# TG 18:2_39:1

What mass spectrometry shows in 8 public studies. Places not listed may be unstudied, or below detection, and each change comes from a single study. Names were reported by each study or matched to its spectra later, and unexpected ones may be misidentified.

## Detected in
blood plasma (Homo sapiens) [3 studies]
blood serum (Homo sapiens) [1 study]
umbilical cord blood plasma (Homo sapiens) [1 study]
MCF-7 cells (Homo sapiens) [1 study]
T-47D cells (Homo sapiens) [1 study]
liver (Mus musculus) [1 study]

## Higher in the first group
bone marrow-derived macrophages from male C57BL/6J mice | TLR2 ligand (48 h) vs no ligand, both preloaded with acetylated LDL | 1.7-fold (n=4)
bone marrow-derived macrophages from male C57BL/6J mice | TLR3 ligand (48 h) vs no ligand, both preloaded with acetylated LDL | 4.5-fold (n=4)
bone marrow-derived macrophages from male C57BL/6J mice | TLR4 ligand (48 h) vs no ligand, both preloaded with acetylated LDL | 10-fold (n=4)
bone marrow-derived macrophages from male C57BL/6J mice | TLR7 ligand (48 h) vs no ligand, both preloaded with acetylated LDL | 8-fold (n=4)
bone marrow-derived macrophages from male C57BL/6J mice | TLR9 ligand (48 h) vs no ligand, both preloaded with acetylated LDL | 1.9-fold (n=4)
human MCF-7 breast cancer cells | palbociclib (200 nM, 7 days) vs DMSO | 1.6-fold (n=4)
human MCF-7 breast cancer cells | giredestrant plus palbociclib (7 days) vs DMSO | 4.5-fold (n=4)

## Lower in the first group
liver of adult male mice | chronic 10% CCl4 vs olive oil control | 2.6-fold (n=6)